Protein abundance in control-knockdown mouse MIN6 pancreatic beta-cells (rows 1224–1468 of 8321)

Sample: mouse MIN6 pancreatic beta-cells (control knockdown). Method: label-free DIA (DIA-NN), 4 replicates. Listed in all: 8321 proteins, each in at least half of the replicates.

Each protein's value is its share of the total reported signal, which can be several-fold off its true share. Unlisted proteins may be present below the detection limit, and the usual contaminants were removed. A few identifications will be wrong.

| Rank | Gene | Name | Amount (ppm) |
| --- | --- | --- | --- |
| 1224 | Sez6l2 | Seizure 6-like protein 2 | 170 |
| 1225 | Macroh2a1 | Core histone macro-H2A.1 | 170 |
| 1226 | Lasp1 | LIM and SH3 domain protein 1 | 170 |
| 1227 | Polr2g | DNA-directed RNA polymerase II subunit RPB7 | 170 |
| 1228 | Dner | Delta and Notch-like epidermal growth factor-related receptor | 170 |
| 1229 | Sec13 | Protein SEC13 homolog | 170 |
| 1230 | Acsl4 | Long-chain-fatty-acid--CoA ligase 4 | 170 |
| 1231 | Lrpap1 | Alpha-2-macroglobulin receptor-associated protein | 170 |
| 1232 | Klhl42 | Kelch-like protein 42 | 170 |
| 1233 | Syn2 | Synapsin-2 | 170 |
| 1234 | Gtf2f1 | General transcription factor IIF subunit 1 | 170 |
| 1235 | Shmt1 | Serine hydroxymethyltransferase, cytosolic | 170 |
| 1236 | Trim28 | Transcription intermediary factor 1-beta | 170 |
| 1237 | Pgm1 | Phosphoglucomutase-1 | 170 |
| 1238 | Ilk | Scaffold protein ILK | 170 |
| 1239 | Dad1 | Dolichyl-diphosphooligosaccharide--protein glycosyltransferase subunit DAD1 | 170 |
| 1240 | Ints6l | Integrator complex subunit 6-like | 170 |
| 1241 | Bcl9 | B-cell CLL/lymphoma 9 protein | 170 |
| 1242 | Znf318 | Zinc finger protein 318 | 170 |
| 1243 | Tpst2 | Protein-tyrosine sulfotransferase 2 | 170 |
| 1244 | Nufip2 | FMR1-interacting protein NUFIP2 | 170 |
| 1245 | Ndufb10 | NADH dehydrogenase [ubiquinone] 1 beta subcomplex subunit 10 | 170 |
| 1246 | Uqcrq | Cytochrome b-c1 complex subunit 8 | 170 |
| 1247 | Tmem131l | Transmembrane protein 131-like | 170 |
| 1248 | Rab3d | Ras-related protein Rab-3D | 170 |
| 1249 | Clpp | ATP-dependent Clp protease proteolytic subunit, mitochondrial | 170 |
| 1250 | Spcs2 | Signal peptidase complex subunit 2 | 160 |
| 1251 | Rpl34 | Large ribosomal subunit protein eL34 | 160 |
| 1252 | Srp54 | Signal recognition particle subunit SRP54 | 160 |
| 1253 | Gart | Trifunctional purine biosynthetic protein adenosine-3 | 160 |
| 1254 | Prkar2a | cAMP-dependent protein kinase type II-alpha regulatory subunit | 160 |
| 1255 | Rad23a | UV excision repair protein RAD23 homolog A | 160 |
| 1256 | Mlec | Malectin | 160 |
| 1257 | Rbm25 | RNA-binding protein 25 | 160 |
| 1258 | Sos1 | Son of sevenless homolog 1 | 160 |
| 1259 | Nptn | Neuroplastin | 160 |
| 1260 | Mto1 | 5-taurinomethyluridine-[tRNA] synthase subunit MTO1, mitochondrial | 160 |
| 1261 | Capza2 | F-actin-capping protein subunit alpha-2 | 160 |
| 1262 | Ift81 | Intraflagellar transport protein 81 homolog | 160 |
| 1263 | Copb2 | Coatomer subunit beta' | 160 |
| 1264 | Rab18 | Ras-related protein Rab-18 | 160 |
| 1265 | Eif3i | Eukaryotic translation initiation factor 3 subunit I | 160 |
| 1266 | Srgap2 | SLIT-ROBO Rho GTPase-activating protein 2 | 160 |
| 1267 | Smarcad1 | SWI/SNF-related matrix-associated actin-dependent regulator of chromatin subfamily A containing DEAD/H box 1 | 160 |
| 1268 | Cplx2 | Complexin-2 | 160 |
| 1269 | Araf | Serine/threonine-protein kinase A-Raf | 160 |
| 1270 | Morc2a | ATPase MORC2A | 160 |
| 1271 | Scly | Selenocysteine lyase | 160 |
| 1272 | Krit1 | Krev interaction trapped protein 1 | 160 |
| 1273 | Apoo | MICOS complex subunit Mic26 | 160 |
| 1274 | Appl2 | DCC-interacting protein 13-beta | 160 |
| 1275 | Sar1a | small monomeric GTPase | 160 |
| 1276 | Vat1 | Synaptic vesicle membrane protein VAT-1 homolog | 160 |
| 1277 | Psmc6 | 26S proteasome regulatory subunit 10B | 160 |
| 1278 | Sf3b6 | Splicing factor 3B subunit 6 | 160 |
| 1279 | Mtfr1 | Mitochondrial fission regulator 1 | 160 |
| 1280 | Chd8 | Chromodomain-helicase-DNA-binding protein 8 | 160 |
| 1281 | Eif3b | Eukaryotic translation initiation factor 3 subunit B | 160 |
| 1282 | Snx2 | Sorting nexin-2 | 160 |
| 1283 | Atl2 | Atlastin-2 | 160 |
| 1284 | Ap1m1 | AP-1 complex subunit mu-1 | 160 |
| 1285 | Picalm | Phosphatidylinositol-binding clathrin assembly protein | 160 |
| 1286 | Hsd17b11 | Estradiol 17-beta-dehydrogenase 11 | 160 |
| 1287 | Golm2 | Protein GOLM2 | 160 |
| 1288 | Capzb | F-actin-capping protein subunit beta | 160 |
| 1289 | G3bp1 | Ras GTPase-activating protein-binding protein 1 | 160 |
| 1290 | Phlpp1 | PH domain leucine-rich repeat-containing protein phosphatase 1 | 160 |
| 1291 | Cst3 | Cystatin-C | 160 |
| 1292 | Aars2 | Alanine--tRNA ligase, mitochondrial | 160 |
| 1293 | Bmp1 | Bone morphogenetic protein 1 | 160 |
| 1294 | Ppm1b | protein-serine/threonine phosphatase | 160 |
| 1295 | Mon2 | Protein MON2 homolog | 160 |
| 1296 | Vps45 | Vacuolar protein sorting-associated protein 45 | 160 |
| 1297 | Hacd2 | Very-long-chain (3R)-3-hydroxyacyl-CoA dehydratase 2 | 160 |
| 1298 | Psmd14 | 26S proteasome non-ATPase regulatory subunit 14 | 160 |
| 1299 | Eif4h | Eukaryotic translation initiation factor 4H | 160 |
| 1300 | Ruvbl1 | RuvB-like 1 | 160 |
| 1301 | Adam22 | Disintegrin and metalloproteinase domain-containing protein 22 | 160 |
| 1302 | Pomgnt1 | Protein O-linked-mannose beta-1,2-N-acetylglucosaminyltransferase 1 | 160 |
| 1303 | Zc3h11a | Zinc finger CCCH domain-containing protein 11A | 160 |
| 1304 | Ccdc47 | PAT complex subunit CCDC47 | 160 |
| 1305 | Hgs | Hepatocyte growth factor-regulated tyrosine kinase substrate | 160 |
| 1306 | Kbtbd7 | Kelch repeat and BTB (POZ) domain containing 7 | 160 |
| 1307 | Gcn1 | Stalled ribosome sensor GCN1 | 160 |
| 1308 | Safb | Scaffold attachment factor B1 | 160 |
| 1309 | Eif2s3x | Eukaryotic translation initiation factor 2 subunit 3, X-linked | 160 |
| 1310 | Bccip | BRCA2 and CDKN1A-interacting protein | 160 |
| 1311 | Cad | Multifunctional protein CAD | 160 |
| 1312 | Prkag1 | 5'-AMP-activated protein kinase subunit gamma-1 | 160 |
| 1313 | Cpq | Carboxypeptidase Q | 160 |
| 1314 | Dhrs7 | Dehydrogenase/reductase 7 | 160 |
| 1315 | Acox1 | Peroxisomal acyl-coenzyme A oxidase 1 | 160 |
| 1316 | Ube3a | Ubiquitin-protein ligase E3A | 150 |
| 1317 | Banf1 | Barrier-to-autointegration factor | 150 |
| 1318 | Rrm1 | Ribonucleoside-diphosphate reductase large subunit | 150 |
| 1319 | Rhot1 | Mitochondrial Rho GTPase 1 | 150 |
| 1320 | Uba6 | Ubiquitin-like modifier-activating enzyme 6 | 150 |
| 1321 | Srrt | Serrate RNA effector molecule homolog | 150 |
| 1322 | Copz1 | Coatomer subunit zeta-1 | 150 |
| 1323 | Sub1 | Activated RNA polymerase II transcriptional coactivator p15 | 150 |
| 1324 | Gatm | Glycine amidinotransferase, mitochondrial | 150 |
| 1325 | Igsf1 | Immunoglobulin superfamily member 1 | 150 |
| 1326 | Lmf2 | Lipase maturation factor 2 | 150 |
| 1327 | Pnpt1 | Polyribonucleotide nucleotidyltransferase 1, mitochondrial | 150 |
| 1328 | Alcam | CD166 antigen | 150 |
| 1329 | Sf3a3 | Splicing factor 3A subunit 3 | 150 |
| 1330 | Cers2 | Ceramide synthase 2 | 150 |
| 1331 | Oard1 | ADP-ribose glycohydrolase OARD1 | 150 |
| 1332 | Cpsf6 | Cleavage and polyadenylation specificity factor subunit 6 | 150 |
| 1333 | Ccne1 | G1/S-specific cyclin-E1 | 150 |
| 1334 | Mars1 | Methionine--tRNA ligase, cytoplasmic | 150 |
| 1335 | Pafah1b2 | Platelet-activating factor acetylhydrolase IB subunit alpha2 | 150 |
| 1336 | Gfpt1 | Glutamine--fructose-6-phosphate aminotransferase [isomerizing] 1 | 150 |
| 1337 | Pex5l | PEX5-related protein | 150 |
| 1338 | Kctd5 | BTB/POZ domain-containing protein KCTD5 | 150 |
| 1339 | Fundc2 | FUN14 domain-containing protein 2 | 150 |
| 1340 | Pygb | Glycogen phosphorylase, brain form | 150 |
| 1341 | Tm9sf4 | Transmembrane 9 superfamily member 4 | 150 |
| 1342 | Sipa1l1 | Signal-induced proliferation-associated 1-like protein 1 | 150 |
| 1343 | Fkbp15 | FK506-binding protein 15 | 150 |
| 1344 | Naa35 | N-alpha-acetyltransferase 35, NatC auxiliary subunit | 150 |
| 1345 | Ndufs8 | NADH dehydrogenase [ubiquinone] iron-sulfur protein 8, mitochondrial | 150 |
| 1346 | Rusf1 | RUS family member 1 | 150 |
| 1347 | Cog1 | Conserved oligomeric Golgi complex subunit 1 | 150 |
| 1348 | Ywhag | 14-3-3 protein gamma | 150 |
| 1349 | Cirbp | Cold-inducible RNA-binding protein | 150 |
| 1350 | Cisd3 | CDGSH iron-sulfur domain-containing protein 3, mitochondrial | 150 |
| 1351 | Flad1 | FAD synthase | 150 |
| 1352 | Pigk | GPI-anchor transamidase | 150 |
| 1353 | Yipf3 | Protein YIPF3 | 150 |
| 1354 | Hibch | 3-hydroxyisobutyryl-CoA hydrolase, mitochondrial | 150 |
| 1355 | Acadl | Long-chain specific acyl-CoA dehydrogenase, mitochondrial | 150 |
| 1356 | Gpc6 | Glypican-6 | 150 |
| 1357 | Tbc1d8b | TBC1 domain family member 8B | 150 |
| 1358 | Lars1 | Leucine--tRNA ligase, cytoplasmic | 150 |
| 1359 | Lancl2 | LanC-like protein 2 | 150 |
| 1360 | Serhl | Serine hydrolase-like protein | 150 |
| 1361 | Nup54 | Nuclear pore complex protein Nup54 | 150 |
| 1362 | Paf1 | RNA polymerase II-associated factor 1 homolog | 150 |
| 1363 | Ahi1 | Jouberin | 150 |
| 1364 | Nap1l4 | Nucleosome assembly protein 1-like 4 | 150 |
| 1365 | Ahcyl1 | S-adenosylhomocysteine hydrolase-like protein 1 | 150 |
| 1366 | Ankrd13a | Ankyrin repeat domain-containing protein 13A | 150 |
| 1367 | Setd3 | Actin-histidine N-methyltransferase | 150 |
| 1368 | Rpap3 | RNA polymerase II-associated protein 3 | 150 |
| 1369 | Smarca4 | SWI/SNF-related matrix-associated actin-dependent regulator of chromatin subfamily A member 4 | 150 |
| 1370 | Dnm2 | Dynamin-2 | 150 |
| 1371 | Nup160 | Nuclear pore complex protein Nup160 | 150 |
| 1372 | Rfc2 | Replication factor C subunit 2 | 150 |
| 1373 | Dnm1 | Dynamin-1 | 150 |
| 1374 | Pfkl | ATP-dependent 6-phosphofructokinase, liver type | 150 |
| 1375 | Hid1 | Protein HID1 | 150 |
| 1376 | Lmnb2 | Lamin-B2 | 150 |
| 1377 | Arpc5 | Actin-related protein 2/3 complex subunit 5 | 150 |
| 1378 | Pip4k2b | Phosphatidylinositol 5-phosphate 4-kinase type-2 beta | 150 |
| 1379 | Dhx15 | ATP-dependent RNA helicase DHX15 | 150 |
| 1380 | Vps13c | Intermembrane lipid transfer protein VPS13C | 150 |
| 1381 | Dhx16 | RNA helicase | 150 |
| 1382 | Slc7a2 | Cationic amino acid transporter 2 | 150 |
| 1383 | Ipo4 | Importin-4 | 150 |
| 1384 | Rbm14 | RNA-binding protein 14 | 150 |
| 1385 | Dnaja1 | DnaJ homolog subfamily A member 1 | 150 |
| 1386 | Rabgap1 | Rab GTPase-activating protein 1 | 150 |
| 1387 | Nomo1 | BOS complex subunit NOMO1 | 150 |
| 1388 | Rad21 | Double-strand-break repair protein rad21 homolog | 150 |
| 1389 | Ndufb7 | NADH dehydrogenase [ubiquinone] 1 beta subcomplex subunit 7 | 150 |
| 1390 | Ldah | Lipid droplet-associated hydrolase | 150 |
| 1391 | Pura | Transcriptional activator protein Pur-alpha | 150 |
| 1392 | Zer1 | Protein zer-1 homolog | 150 |
| 1393 | Cnot9 | CCR4-NOT transcription complex subunit 9 | 150 |
| 1394 | Arpc2 | Actin-related protein 2/3 complex subunit 2 | 150 |
| 1395 | Capza1 | F-actin-capping protein subunit alpha-1 | 150 |
| 1396 | Heatr1 | HEAT repeat-containing protein 1 | 150 |
| 1397 | Prorp | Mitochondrial ribonuclease P catalytic subunit | 150 |
| 1398 | Txnrd1 | Thioredoxin reductase 1, cytoplasmic | 150 |
| 1399 | Gnptg | N-acetylglucosamine-1-phosphotransferase subunit gamma | 150 |
| 1400 | Nceh1 | Neutral cholesterol ester hydrolase 1 | 150 |
| 1401 | Uap1l1 | UDP-N-acetylhexosamine pyrophosphorylase-like protein 1 | 150 |
| 1402 | Derl1 | Derlin-1 | 150 |
| 1403 | Fam246a | Family with sequence similarity 246 member A | 150 |
| 1404 | Arl6ip5 | PRA1 family protein 3 | 150 |
| 1405 | Lmo7 | LIM domain only 7 | 150 |
| 1406 | Aifm1 | Apoptosis-inducing factor 1, mitochondrial | 150 |
| 1407 | Nvl | Nuclear valosin-containing protein-like | 150 |
| 1408 | Grhpr | Glyoxylate reductase/hydroxypyruvate reductase | 150 |
| 1409 | Trappc11 | Trafficking protein particle complex subunit 11 | 150 |
| 1410 | Rif1 | Telomere-associated protein RIF1 | 150 |
| 1411 | Paics | Bifunctional phosphoribosylaminoimidazole carboxylase/phosphoribosylaminoimidazole succinocarboxamide synthetase | 150 |
| 1412 | Zyg11b | Protein zyg-11 homolog B | 140 |
| 1413 | Emc1 | ER membrane protein complex subunit 1 | 140 |
| 1414 | Rptor | Regulatory-associated protein of mTOR | 140 |
| 1415 | Kat5 | Histone acetyltransferase KAT5 | 140 |
| 1416 | Parp1 | Poly [ADP-ribose] polymerase | 140 |
| 1417 | Capn5 | Calpain-5 | 140 |
| 1418 | Ppfia1 | Ppfia1 protein | 140 |
| 1419 | Nup205 | Nucleoporin 205 | 140 |
| 1420 | Gripap1 | GRIP1-associated protein 1 | 140 |
| 1421 | Snrpd2 | Small nuclear ribonucleoprotein Sm D2 | 140 |
| 1422 | Rabggta | Geranylgeranyl transferase type-2 subunit alpha | 140 |
| 1423 | Dnmt3a | DNA (cytosine-5)-methyltransferase 3A | 140 |
| 1424 | Tubgcp2 | Gamma-tubulin complex component 2 | 140 |
| 1425 | Plgrkt | Plasminogen receptor (KT) | 140 |
| 1426 | Tbl2 | Transducin beta-like protein 2 | 140 |
| 1427 | Arpc5l | Actin-related protein 2/3 complex subunit 5-like protein | 140 |
| 1428 | Pex2 | Peroxisome biogenesis factor 2 | 140 |
| 1429 | Mapre2 | Microtubule-associated protein RP/EB family member 2 | 140 |
| 1430 | Nom1 | Nucleolar MIF4G domain-containing protein 1 | 140 |
| 1431 | Galk2 | N-acetylgalactosamine kinase | 140 |
| 1432 | Rpl35a | Large ribosomal subunit protein eL33 | 140 |
| 1433 | Map1b | Microtubule-associated protein 1B | 140 |
| 1434 | Pam | Peptidyl-glycine alpha-amidating monooxygenase | 140 |
| 1435 | Ptpn11 | Tyrosine-protein phosphatase non-receptor type 11 | 140 |
| 1436 | Fam151a | Protein FAM151A | 140 |
| 1437 | Utrn | Utrophin | 140 |
| 1438 | Xpo6 | Exportin-6 | 140 |
| 1439 | Fen1 | Flap endonuclease 1 | 140 |
| 1440 | Srsf5 | Serine/arginine-rich splicing factor 5 | 140 |
| 1441 | Farsa | Phenylalanine--tRNA ligase alpha subunit | 140 |
| 1442 | Cops2 | COP9 signalosome complex subunit 2 | 140 |
| 1443 | RTRAF | RNA transcription, translation and transport factor protein | 140 |
| 1444 | Pdap1 | 28 kDa heat- and acid-stable phosphoprotein | 140 |
| 1445 | Hsbp1 | Heat shock factor-binding protein 1 | 140 |
| 1446 | Map3k11 | Mitogen-activated protein kinase kinase kinase 11 | 140 |
| 1447 | Eftud2 | 116 kDa U5 small nuclear ribonucleoprotein component | 140 |
| 1448 | Abat | 4-aminobutyrate aminotransferase, mitochondrial | 140 |
| 1449 | Nup98 | Nuclear pore complex protein Nup98-Nup96 | 140 |
| 1450 | Lss | Lanosterol synthase | 140 |
| 1451 | Rab11fip2 | Rab11 family-interacting protein 2 | 140 |
| 1452 | Gdap1 | Ganglioside-induced differentiation-associated protein 1 | 140 |
| 1453 | Phf5a | PHD finger-like domain-containing protein 5A | 140 |
| 1454 | Timm8a1 | Mitochondrial import inner membrane translocase subunit Tim8 A | 140 |
| 1455 | Ptbp3 | Polypyrimidine tract binding protein 3 | 140 |
| 1456 | Srp14 | Signal recognition particle 14 kDa protein | 140 |
| 1457 | Wdr6 | tRNA (34-2'-O)-methyltransferase regulator WDR6 | 140 |
| 1458 | Nat10 | RNA cytidine acetyltransferase | 140 |
| 1459 | Ep400 | E1A-binding protein p400 | 140 |
| 1460 | Atp6v1h | V-type proton ATPase subunit H | 140 |
| 1461 | Ddx6 | Probable ATP-dependent RNA helicase DDX6 | 140 |
| 1462 | Bet1l | BET1-like protein | 140 |
| 1463 | Ripk1 | Receptor-interacting serine/threonine-protein kinase 1 | 140 |
| 1464 | Ppt1 | Palmitoyl-protein thioesterase 1 | 140 |
| 1465 | Smpd1 | Sphingomyelin phosphodiesterase | 140 |
| 1466 | Amigo1 | Amphoterin-induced protein 1 | 140 |
| 1467 | Eloc | Elongin-C | 140 |
| 1468 | Fry | Protein furry homolog | 140 |